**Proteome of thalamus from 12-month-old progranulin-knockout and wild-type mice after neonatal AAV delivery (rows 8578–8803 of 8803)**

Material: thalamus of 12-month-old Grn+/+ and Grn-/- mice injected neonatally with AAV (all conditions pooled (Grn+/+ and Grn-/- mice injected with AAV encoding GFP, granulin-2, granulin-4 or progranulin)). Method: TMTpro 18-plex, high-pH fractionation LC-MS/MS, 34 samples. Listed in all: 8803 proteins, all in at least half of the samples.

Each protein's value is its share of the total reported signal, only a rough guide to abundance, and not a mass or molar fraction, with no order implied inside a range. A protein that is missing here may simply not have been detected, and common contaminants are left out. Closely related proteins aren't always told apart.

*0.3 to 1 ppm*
{"Gene": "Abcb11", "Protein name": "Bile salt export pump"}
{"Gene": "Abcb1b", "Protein name": "ATP-dependent translocase ABCB1"}
{"Gene": "Abcc9", "Protein name": "ATP-binding cassette sub-family C member 9"}
{"Gene": "Acta1", "Protein name": "Actin, alpha skeletal muscle"}
{"Gene": "Aldob", "Protein name": "Fructose-bisphosphate aldolase B"}
{"Gene": "Ankrd45", "Protein name": "Ankyrin repeat domain-containing protein 45"}
{"Gene": "Anks3", "Protein name": "Ankyrin repeat and SAM domain-containing protein 3"}
{"Gene": "Ap5b1", "Protein name": "AP-5 complex subunit beta-1"}
{"Gene": "Arf3", "Protein name": "ADP-ribosylation factor 3"}
{"Gene": "Arhgap20", "Protein name": "Rho GTPase-activating protein 20"}
{"Gene": "Arid4a", "Protein name": "AT-rich interactive domain-containing protein 4A"}
{"Gene": "Arl5b", "Protein name": "ADP-ribosylation factor-like 5B"}
{"Gene": "Atf7ip", "Protein name": "Activating transcription factor 7-interacting protein 1"}
{"Gene": "B3galt2", "Protein name": "Beta-1,3-galactosyltransferase 2"}
{"Gene": "B4galnt4", "Protein name": "N-acetyl-beta-glucosaminyl-glycoprotein 4-beta-N-acetylgalactosaminyltransferase 1"}
{"Gene": "B9d1", "Protein name": "B9 domain-containing protein 1"}
{"Gene": "Bex1", "Protein name": "Protein BEX1"}
{"Gene": "Bicral", "Protein name": "BRD4-interacting chromatin-remodeling complex-associated protein-like"}
{"Gene": "C1ql2", "Protein name": "Complement C1q-like protein 2"}
{"Gene": "Ccnl1", "Protein name": "Cyclin-L1"}
{"Gene": "Cdadc1", "Protein name": "Cytidine and dCMP deaminase domain-containing protein 1"}
{"Gene": "Cdan1", "Protein name": "Codanin-1"}
{"Gene": "Cdh23", "Protein name": "Cadherin-23"}
{"Gene": "Cep43", "Protein name": "Centrosomal protein 43"}
{"Gene": "Cln3", "Protein name": "Battenin"}
{"Gene": "Cnn1", "Protein name": "Calponin-1"}
{"Gene": "Cntnap5b", "Protein name": "Contactin-associated protein like 5-2"}
{"Gene": "D430042O09Rik", "Protein name": "RIKEN cDNA D430042O09 gene"}
{"Gene": "Dck", "Protein name": "Deoxycytidine kinase"}
{"Gene": "Ddx10", "Protein name": "RNA helicase"}
{"Gene": "Ddx52", "Protein name": "Probable ATP-dependent RNA helicase DDX52"}
{"Gene": "Ddx59", "Protein name": "Probable ATP-dependent RNA helicase DDX59"}
{"Gene": "Dennd2a", "Protein name": "DENN domain-containing protein 2A"}
{"Gene": "Dera", "Protein name": "Deoxyribose-phosphate aldolase"}
{"Gene": "Dgkk", "Protein name": "Diacylglycerol kinase"}
{"Gene": "Dis3l", "Protein name": "DIS3-like exonuclease 1"}
{"Gene": "Dnajc1", "Protein name": "DnaJ homolog subfamily C member 1"}
{"Gene": "Dnajc18", "Protein name": "DnaJ homolog subfamily C member 18"}
{"Gene": "Dpf3", "Protein name": "Zinc finger protein DPF3"}
{"Gene": "Ebp", "Protein name": "3-beta-hydroxysteroid-Delta(8),Delta(7)-isomerase"}
{"Gene": "Ehmt1", "Protein name": "Euchromatic histone methyltransferase 1"}
{"Gene": "Emsy", "Protein name": "BRCA2-interacting transcriptional repressor EMSY"}
{"Gene": "Epb41l4a", "Protein name": "FERM domain-containing protein"}
{"Gene": "Eps8l1", "Protein name": "Epidermal growth factor receptor kinase substrate 8-like protein 1"}
{"Gene": "Extl1", "Protein name": "Uncharacterized protein"}
{"Gene": "Fam118a", "Protein name": "Protein FAM118A"}
{"Gene": "Fbxw7", "Protein name": "F-box/WD repeat-containing protein 7"}
{"Gene": "Fbxw8", "Protein name": "F-box/WD repeat-containing protein 8"}
{"Gene": "Fgd2", "Protein name": "FYVE, RhoGEF and PH domain-containing protein 2"}
{"Gene": "Foxj2", "Protein name": "Forkhead box protein J2"}
{"Gene": "Foxo3", "Protein name": "Forkhead box protein O3"}
{"Gene": "Foxp2", "Protein name": "Forkhead box protein P2"}
{"Gene": "Frat1", "Protein name": "Proto-oncogene FRAT1"}
{"Gene": "Fstl4", "Protein name": "Follistatin-related protein 4"}
{"Gene": "Fzr1", "Protein name": "WD_REPEATS_REGION domain-containing protein"}
{"Gene": "gag", "Protein name": "Gag protein"}
{"Gene": "Ggnbp2", "Protein name": "Gametogenetin-binding protein 2"}
{"Gene": "Gm20379", "Protein name": "Predicted gene, 20379"}
{"Gene": "Gm49337", "Protein name": "Predicted gene, 49337"}
{"Gene": "Gm49342", "Protein name": "Predicted gene, 49342"}
{"Gene": "Gm49450", "Protein name": "Tubulin alpha chain"}
{"Gene": "Gmfg", "Protein name": "Glia maturation factor gamma"}
{"Gene": "Gstp3", "Protein name": "Glutathione S-transferase pi 3"}
{"Gene": "Hist1h2bp", "Protein name": "Histone domain-containing protein"}
{"Gene": "Hmcn1", "Protein name": "Hemicentin-1"}
{"Gene": "Hrh3", "Protein name": "Histamine H3 receptor"}
{"Gene": "Ighv1-71", "Protein name": "Immunoglobulin heavy variable 1-71"}
{"Gene": "Igkv5-43", "Protein name": "Immunoglobulin kappa chain variable 5-43"}
{"Gene": "Kcnq4", "Protein name": "Potassium voltage-gated channel subfamily KQT member 4"}
{"Gene": "Kcnt2", "Protein name": "Potassium channel subfamily T member 2"}
{"Gene": "Kctd9", "Protein name": "BTB/POZ domain-containing protein KCTD9"}
{"Gene": "Kif9", "Protein name": "Kinesin-like protein"}
{"Gene": "Klhl13", "Protein name": "Kelch-like protein 13"}
{"Gene": "Ldaf1", "Protein name": "Lipid droplet assembly factor 1"}
{"Gene": "Lratd1", "Protein name": "Protein LRATD1"}
{"Gene": "Lrig2", "Protein name": "Leucine-rich repeats and immunoglobulin-like domains protein 2"}
{"Gene": "Lum", "Protein name": "Lumican"}
{"Gene": "Map3k11", "Protein name": "Mitogen-activated protein kinase kinase kinase 11"}
{"Gene": "Mapk7", "Protein name": "Mitogen-activated protein kinase"}
{"Gene": "Mcts2", "Protein name": "Malignant T-cell-amplified sequence 2"}
{"Gene": "Mdm4", "Protein name": "Protein Mdm4"}
{"Gene": "Mef2c", "Protein name": "Myocyte-specific enhancer factor 2C"}
{"Gene": "Mettl15", "Protein name": "12S rRNA N(4)-cytidine methyltransferase METTL15"}
{"Gene": "Mid1", "Protein name": "E3 ubiquitin-protein ligase Midline-1"}
{"Gene": "Mov10", "Protein name": "AAA_12 domain-containing protein"}
{"Gene": "Mrc2", "Protein name": "C-type mannose receptor 2"}
{"Gene": "Mypop", "Protein name": "Myb-related transcription factor, partner of profilin"}
{"Gene": "Myrf", "Protein name": "Myelin regulatory factor"}
{"Gene": "Nek8", "Protein name": "Serine/threonine-protein kinase Nek8"}
{"Gene": "Nfrkb", "Protein name": "Nuclear factor related to kappa-B-binding protein"}
{"Gene": "Nhsl3", "Protein name": "NHS-like protein 3"}
{"Gene": "Nmi", "Protein name": "N-myc-interactor"}
{"Gene": "Npr1", "Protein name": "Atrial natriuretic peptide receptor 1"}
{"Gene": "Nr2c1", "Protein name": "Nuclear receptor subfamily 2 group C member 1"}
{"Gene": "Nr2c2ap", "Protein name": "Nuclear receptor 2C2-associated protein"}
{"Gene": "Nrf1", "Protein name": "Uncharacterized protein"}
{"Gene": "Nxt1", "Protein name": "NTF2-related export protein 1"}
{"Gene": "Odad2", "Protein name": "Outer dynein arm-docking complex subunit 2"}
{"Gene": "Orc4", "Protein name": "Origin recognition complex subunit 4"}
{"Gene": "Ormdl3", "Protein name": "ORM1-like protein 3"}
{"Gene": "P01646", "Protein name": "Ig kappa chain V-V region HP 123E6"}
{"Gene": "Pabpc6", "Protein name": "Polyadenylate-binding protein"}
{"Gene": "Parvg", "Protein name": "Gamma-parvin"}
{"Gene": "Pcdh18", "Protein name": "Protocadherin 18"}
{"Gene": "Pcdhb17", "Protein name": "MKIAA1621 protein"}
{"Gene": "Pcdhb18", "Protein name": "Protocadherin beta-18"}
{"Gene": "Pcdhb9", "Protein name": "Cadherin domain-containing protein"}
{"Gene": "Pcdhgb5", "Protein name": "Protocadherin gamma B5"}
{"Gene": "Pcf11", "Protein name": "Pre-mRNA cleavage complex 2 protein Pcf11"}
{"Gene": "Pcnt", "Protein name": "Pericentrin"}
{"Gene": "Pias2", "Protein name": "E3 SUMO-protein ligase PIAS2"}
{"Gene": "Pklr", "Protein name": "Pyruvate kinase"}
{"Gene": "Pms1", "Protein name": "PMS1 homolog 1, mismatch repair system component"}
{"Gene": "Prr5l", "Protein name": "Proline-rich protein 5-like"}
{"Gene": "Pstk", "Protein name": "L-seryl-tRNA(Sec) kinase"}
{"Gene": "Ptp4a3", "Protein name": "Protein tyrosine phosphatase type IVA 3"}
{"Gene": "Pyroxd1", "Protein name": "Pyridine nucleotide-disulfide oxidoreductase domain-containing protein 1"}
{"Gene": "Q62238", "Protein name": "Sex-limited protein Slp(w7) alpha-gamma chain"}
{"Gene": "Q8BLT8", "Protein name": "Galactosylgalactosylxylosylprotein 3-beta-glucuronosyltransferase"}
{"Gene": "Q8CF78", "Protein name": "phosphopyruvate hydratase"}
{"Gene": "Q9Z2R8", "Protein name": "Extracellular matrix protein"}
{"Gene": "Rab3il1", "Protein name": "Guanine nucleotide exchange factor for Rab-3A"}
{"Gene": "Rfc1", "Protein name": "RFC1 domain-containing protein"}
{"Gene": "Rfc5", "Protein name": "AAA domain-containing protein"}
{"Gene": "Rif1", "Protein name": "Telomere-associated protein RIF1"}
{"Gene": "Rorb", "Protein name": "Nuclear receptor ROR-beta"}
{"Gene": "Rrad", "Protein name": "GTP-binding protein"}
{"Gene": "Rrp7a", "Protein name": "Ribosomal RNA-processing protein 7 homolog A"}
{"Gene": "Rundc1", "Protein name": "RUN domain-containing protein 1"}
{"Gene": "Sema5b", "Protein name": "Semaphorin-5B"}
{"Gene": "Setd2", "Protein name": "Histone-lysine N-methyltransferase SETD2"}
{"Gene": "Sgcz", "Protein name": "Zeta-sarcoglycan"}
{"Gene": "Shq1", "Protein name": "Protein SHQ1 homolog"}
{"Gene": "Shroom3", "Protein name": "Protein Shroom3"}
{"Gene": "Sirt1", "Protein name": "NAD-dependent protein deacetylase sirtuin-1"}
{"Gene": "Slc1a5", "Protein name": "Amino acid transporter"}
{"Gene": "Slc1a6", "Protein name": "Excitatory amino acid transporter 4"}
{"Gene": "Slc30a4", "Protein name": "Probable proton-coupled zinc antiporter SLC30A4"}
{"Gene": "Slit3", "Protein name": "Uncharacterized protein"}
{"Gene": "Spata13", "Protein name": "Spermatogenesis-associated protein 13"}
{"Gene": "Spns2", "Protein name": "Sphingosine-1-phosphate transporter SPNS2"}
{"Gene": "Ssx2ip", "Protein name": "MKIAA0923 protein"}
{"Gene": "St3gal4", "Protein name": "CMP-N-acetylneuraminate-beta-galactosamide-alpha-2,3-sialyltransferase 4"}
{"Gene": "Syt14", "Protein name": "Synaptotagmin-14"}
{"Gene": "Taf7", "Protein name": "Transcription initiation factor TFIID subunit 7"}
{"Gene": "Taz", "Protein name": "Tafazzin family protein"}
{"Gene": "Tbc1d32", "Protein name": "Protein broad-minded"}
{"Gene": "Tcp11l2", "Protein name": "T-complex protein 11-like protein 2"}
{"Gene": "Tctn2", "Protein name": "Tectonic-2"}
{"Gene": "Tdg", "Protein name": "G/T mismatch-specific thymine DNA glycosylase"}
{"Gene": "Tgfbr1", "Protein name": "Receptor protein serine/threonine kinase"}
{"Gene": "Tlk1", "Protein name": "Serine/threonine-protein kinase tousled-like 1"}
{"Gene": "Tmem120b", "Protein name": "Transmembrane protein 120B"}
{"Gene": "Tmem200a", "Protein name": "Transmembrane protein 200A"}
{"Gene": "Tmem266", "Protein name": "Transmembrane protein 266"}
{"Gene": "Top1mt", "Protein name": "DNA topoisomerase I"}
{"Gene": "Tox3", "Protein name": "TOX high mobility group box family member 3"}
{"Gene": "Trim26", "Protein name": "Tripartite motif-containing protein 26"}
{"Gene": "Trim56", "Protein name": "E3 ubiquitin-protein ligase TRIM56"}
{"Gene": "Trip6", "Protein name": "Uncharacterized protein"}
{"Gene": "Trpm7", "Protein name": "Transient receptor potential cation channel, subfamily M, member 7"}
{"Gene": "Ttc12", "Protein name": "Tetratricopeptide repeat protein 12"}
{"Gene": "Ttc21a", "Protein name": "Tetratricopeptide repeat protein 21A"}
{"Gene": "Uaca", "Protein name": "Uveal autoantigen with coiled-coil domains and ankyrin repeats"}
{"Gene": "Ube2t", "Protein name": "Ubiquitin-conjugating enzyme E2 T"}
{"Gene": "Utp3", "Protein name": "Something about silencing protein 10"}
{"Gene": "Vcpkmt", "Protein name": "Protein N-lysine methyltransferase METTL21D"}
{"Gene": "Vps54", "Protein name": "Vacuolar protein sorting-associated protein 54"}
{"Gene": "Wdr55", "Protein name": "WD repeat-containing protein 55"}
{"Gene": "Wdr74", "Protein name": "WD repeat-containing protein 74"}
{"Gene": "Wscd1", "Protein name": "Sialate:O-sulfotransferase 1"}
{"Gene": "Zbtb3", "Protein name": "Zinc finger and BTB domain-containing protein 3"}
{"Gene": "Znf260", "Protein name": "Zinc finger protein 260"}
{"Gene": "Znf280c", "Protein name": "Zinc finger protein 280C"}
{"Gene": "Znf536", "Protein name": "Zinc finger protein 536"}
{"Gene": "Znf687", "Protein name": "Zinc finger protein 687"}

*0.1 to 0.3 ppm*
{"Symbol": "Asna1", "Name": "Arsenical pump-driving ATPase"}
{"Symbol": "Ccdc157", "Name": "Coiled-coil domain-containing protein 157"}
{"Symbol": "Crebbp", "Name": "Histone lysine acetyltransferase CREBBP"}
{"Symbol": "Ddx4", "Name": "ATP-dependent RNA helicase DDX4"}
{"Symbol": "Dgka", "Name": "Diacylglycerol kinase"}
{"Symbol": "Dhx40", "Name": "Probable ATP-dependent RNA helicase DHX40"}
{"Symbol": "Edrf1", "Name": "Erythroid differentiation-related factor 1"}
{"Symbol": "Eif4a3l2", "Name": "Eukaryotic translation initiation factor 4A3-like 2"}
{"Symbol": "Ep300", "Name": "Histone acetyltransferase p300"}
{"Symbol": "Epha10", "Name": "Ephrin type-A receptor 10"}
{"Symbol": "Eya3", "Name": "Eyes absent homolog"}
{"Symbol": "Fam168b", "Name": "Myelin-associated neurite-outgrowth inhibitor"}
{"Symbol": "Fgf14", "Name": "Fibroblast growth factor"}
{"Symbol": "Gbp8", "Name": "5830443L24Rik protein"}
{"Symbol": "Gipc3", "Name": "PDZ domain-containing protein GIPC3"}
{"Symbol": "Gm1604b", "Name": "Gene model 1604B, (NCBI)"}
{"Symbol": "Gm28047", "Name": "Cyclic AMP-dependent transcription factor ATF-7"}
{"Symbol": "Jmjd1c", "Name": "Probable JmjC domain-containing histone demethylation protein 2C"}
{"Symbol": "Kif13a", "Name": "Kinesin-like protein KIF13A"}
{"Symbol": "Lrrc4", "Name": "Leucine rich repeat containing 4"}
{"Symbol": "Mapkapk3", "Name": "MAP kinase-activated protein kinase 3"}
{"Symbol": "Mast2", "Name": "Microtubule-associated serine/threonine-protein kinase 2"}
{"Symbol": "Med14", "Name": "Mediator of RNA polymerase II transcription subunit 14"}
{"Symbol": "Mpnd", "Name": "MPN domain-containing protein"}
{"Symbol": "Mtmr4", "Name": "Phosphatidylinositol-3,5-bisphosphate 3-phosphatase MTMR4"}
{"Symbol": "Myh7b", "Name": "Myosin-7B"}
{"Symbol": "Myo10", "Name": "Unconventional myosin-X"}
{"Symbol": "Neto1", "Name": "Neuropilin and tolloid-like protein 1"}
{"Symbol": "Nfkb2", "Name": "Nuclear factor NF-kappa-B p100 subunit"}
{"Symbol": "Nsa2", "Name": "Ribosome biogenesis protein NSA2 homolog"}
{"Symbol": "P01663", "Name": "Ig kappa chain V-III region PC 4050"}
{"Symbol": "Pdzd4", "Name": "PDZ domain-containing protein 4"}
{"Symbol": "Plekhm1", "Name": "Pleckstrin homology domain-containing family M member 1"}
{"Symbol": "Prkx", "Name": "cAMP-dependent protein kinase catalytic subunit PRKX"}
{"Symbol": "Psma8", "Name": "Proteasome subunit alpha type-8"}
{"Symbol": "Q3UK30", "Name": "RNA-binding protein FUS"}
{"Symbol": "Rab11fip1", "Name": "Rab11 family-interacting protein 1"}
{"Symbol": "Rfx1", "Name": "RFX-type winged-helix domain-containing protein"}
{"Symbol": "Sh3rf3", "Name": "E3 ubiquitin-protein ligase SH3RF3"}
{"Symbol": "Slc17a8", "Name": "Vesicular glutamate transporter 3"}
{"Symbol": "Smc6", "Name": "Structural maintenance of chromosomes protein 6"}
{"Symbol": "Sox5", "Name": "Sox5 protein"}
{"Symbol": "Sox8", "Name": "Transcription factor SOX-8"}
{"Symbol": "Stk36", "Name": "Serine/threonine-protein kinase 36"}
{"Symbol": "Tnfaip1", "Name": "BTB/POZ domain-containing adapter for CUL3-mediated RhoA degradation protein 2"}
{"Symbol": "Ube2d3", "Name": "UBIQUITIN_CONJUGAT_2 domain-containing protein"}
{"Symbol": "Ubqln3", "Name": "Ubqln3 protein"}
{"Symbol": "V9GZP0", "Name": "Glutamine synthetase"}
{"Symbol": "Zc3h6", "Name": "Zinc finger CCCH domain-containing protein 6"}
{"Symbol": "Zfhx2", "Name": "Zinc finger homeobox protein 2"}